## AAEL009051-PA (TPX5) in Aedes aegypti

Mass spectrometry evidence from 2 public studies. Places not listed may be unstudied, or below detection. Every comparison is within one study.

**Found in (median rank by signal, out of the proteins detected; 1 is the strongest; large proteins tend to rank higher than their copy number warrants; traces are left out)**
  Aag-2 cells: rank 630 of 1400 (1 study)
  Aag-2 cells (Aedes aegypti with Chikungunya virus): rank 760 of 1300 (1 study)
  midgut: rank 1200 of 2900 (1 study)